== Cer 18:2;O2/22:0 ==

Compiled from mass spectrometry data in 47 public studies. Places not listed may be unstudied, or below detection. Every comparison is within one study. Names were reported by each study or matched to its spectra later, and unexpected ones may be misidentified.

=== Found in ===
- blood plasma (Homo sapiens) — 8 studies
- blood plasma (Mus musculus) — 7 studies
- liver (Mus musculus) — 5 studies
- heart (Mus musculus) — 3 studies
- left ventricle (Homo sapiens) — 2 studies
- lung (Mus musculus) — 2 studies
- liver (Rattus norvegicus) — 2 studies
- blood plasma (Canis lupus familiaris) — 1 study
- 17CM98 cells (Canis lupus familiaris) — 1 study
- Abram cells (Canis lupus familiaris) — 1 study
- Angus cells (Canis lupus familiaris) — 1 study
- Bliley cells (Canis lupus familiaris) — 1 study
- C2 cells (Canis lupus familiaris) — 1 study
- CML10C2 cells (Canis lupus familiaris) — 1 study
- CML6M cells (Canis lupus familiaris) — 1 study
- CMT12 cells (Canis lupus familiaris) — 1 study
- CMT27 cells (Canis lupus familiaris) — 1 study
- CTAC cells (Canis lupus familiaris) — 1 study
- D17 cells (Canis lupus familiaris) — 1 study
- DH82 cells (Canis lupus familiaris) — 1 study
- Gracie cells (Canis lupus familiaris) — 1 study
- HMPOS cells (Canis lupus familiaris) — 1 study
- Kinsey cells (Canis lupus familiaris) — 1 study
- McKinley cells (Canis lupus familiaris) — 1 study
- OS24 cells (Canis lupus familiaris) — 1 study
- OSA8 cells (Canis lupus familiaris) — 1 study
- PARKS cells (Canis lupus familiaris) — 1 study
- SB cells (Canis lupus familiaris) — 1 study
- STSA-1 cells (Canis lupus familiaris) — 1 study
- Tyler1 cells (Canis lupus familiaris) — 1 study
- Tyler2 cells (Canis lupus familiaris) — 1 study
- HEK293 cells (Homo sapiens) — 1 study
- dried blood spots (Homo sapiens) — 1 study
- blood serum (Homo sapiens) — 1 study
- subcutaneous adipose tissue (Homo sapiens) — 1 study
- visceral adipose tissue (Homo sapiens) — 1 study
- melanoma xenograft tumor (Homo sapiens with Mus musculus) — 1 study
- esophagus (Homo sapiens) — 1 study
- Jurkat cells (Homo sapiens) — 1 study
- activated T cell blasts (Homo sapiens) — 1 study
- bone (Homo sapiens) — 1 study
- A375 cells (Homo sapiens) — 1 study
- HCT116 spheroids (Homo sapiens) — 1 study
- HT-29 spheroids (Homo sapiens) — 1 study
- aortic valve (Homo sapiens) — 1 study
- feces (Homo sapiens) — 1 study
- RCC4 cells (Homo sapiens) — 1 study
- HT-1080 cells (Homo sapiens) — 1 study
- brain (Mesocricetus auratus) — 1 study
- adrenal gland (Mus musculus) — 1 study
- ear skin (Mus musculus) — 1 study
- kidney (Mus musculus) — 1 study
- small intestine (Mus musculus) — 1 study
- white adipose tissue (Mus musculus) — 1 study
- blood serum (Mus musculus) — 1 study
- lung (Mus musculus with Mycobacterium tuberculosis) — 1 study
- heart ventricle (Mus musculus) — 1 study
- mPDAC1 cells (Mus musculus) — 1 study
- pancreatic cancer cells (Mus musculus) — 1 study
- bone marrow-derived macrophages (Mus musculus) — 1 study
- brain (Mus musculus) — 1 study
- blood serum (Rattus norvegicus) — 1 study
- blood plasma (Rattus norvegicus) — 1 study
- heart (Rattus norvegicus) — 1 study
- kidney (Rattus norvegicus) — 1 study
- lung (Rattus norvegicus) — 1 study

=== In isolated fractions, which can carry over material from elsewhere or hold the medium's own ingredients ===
- skeletal muscle, mitochondria (Homo sapiens) — 1 study
- heart, mitochondria (Mus musculus) — 1 study
- kidney cortex, mitochondria (Rattus norvegicus) — 1 study

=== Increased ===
- fibrotic vs mildly diseased section, in tricuspid aortic valve tissue from female patients with fibro-calcific aortic valve disease: 3.3x (n=6)
- calcific vs mildly diseased section, in tricuspid aortic valve tissue from female patients with fibro-calcific aortic valve disease: 4.2x (n=6)
- calcific vs mildly diseased section, in tricuspid aortic valve tissue from male patients with fibro-calcific aortic valve disease: 2.2x (n=8)
- calcific vs mildly diseased section, in bicuspid aortic valve tissue from female patients with fibro-calcific aortic valve disease: 3.7x (n=4)
- calcific vs mildly diseased section, in bicuspid aortic valve tissue from male patients with fibro-calcific aortic valve disease: 2x (n=4)
- diabetic kidney disease vs healthy control, in blood plasma of adult human donors: 1.5x (n=15)
- esophageal adenocarcinoma vs healthy normal esophagus, in esophageal biopsy tissue from patients: 2.7x (n=10)
- dilated cardiomyopathy vs non-transgenic, both on standard chow, in ventricles of 26-week-old female mice: 1.5x (n=8)
- obese vs lean, subcutaneous depot, in subcutaneous white adipose tissue pools from humans: 4x (n=3)
- obese vs lean, visceral depot, in visceral white adipose tissue pools from humans: 2.7x (n=3)

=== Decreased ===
- swim training (4 weeks) vs non-swimming, in blood plasma of adult male FVB/N mice: 2.5x (n=6)
- alkylglycerol diet vs standard chow, in non-transgenic mice, in blood plasma of 26-week-old female mice: 2.1x (n=11)
- alkylglycerol diet vs standard chow, in dilated cardiomyopathy, in blood plasma of 26-week-old male mice: 1.7x (n=8)
- deoxycholic acid in drinking water vs plain water, both on chow diet, in serum of adult male C57BL/6 mice: 1.6x (n=11)
- LPS plus IFNγ vs untreated, in bone marrow-derived macrophages from mice: 2.2x (n=4)
- transverse aortic constriction vs sham, in Pla2g6 wild-type mice, in hearts of adult male C57BL/6J mice: 1.5x (n=4)
- infarct region 3 days after ischemia/reperfusion vs sham control, in left ventricle heart tissue of mice: 1.9x (n=6)
- border region 3 days after ischemia/reperfusion vs sham control, in left ventricle heart tissue of mice: 1.7x (n=6)
- alkylglycerol diet vs standard chow, in non-transgenic mice, in ventricles of 26-week-old male mice: 1.6x (n=7)
- Fads2 knockout vs wild type, in liver of 8-10 week old male C57BL/6J mice: 2.4x (n=3)
- 12 weeks after Mycobacterium tuberculosis infection vs uninfected, in lung of adult female BALB/c mice: 1.5x (n=5)

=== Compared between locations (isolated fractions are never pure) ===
- infarct vs remote region 3 days after ischemia/reperfusion, in left ventricle heart tissue of mice: 1.6x lower (n=6)